# yvrD – Uncharacterized oxidoreductase YvrD in Bacillus subtilis [O34782]

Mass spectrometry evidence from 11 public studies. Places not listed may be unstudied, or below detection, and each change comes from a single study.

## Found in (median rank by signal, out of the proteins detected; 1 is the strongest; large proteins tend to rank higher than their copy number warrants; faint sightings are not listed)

spores and germinating cells	rank 300 of 1500 (1 study)
spores	rank 480 of 1300 (1 study)
pellicle biofilm	rank 670 of 2500 (1 study)
cultured cells	rank 690 of 1700 (7 studies, 490 to 840)

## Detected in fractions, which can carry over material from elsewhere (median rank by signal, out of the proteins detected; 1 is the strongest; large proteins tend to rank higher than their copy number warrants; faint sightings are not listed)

cultured cells, soluble fraction	rank 340 of 1700 (1 study)

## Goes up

1 mM diamide for 1 h vs untreated control [cytosolic proteins of Bacillus subtilis 168 trp+ grown in Belitsky minimal medium]: 10x (n=3)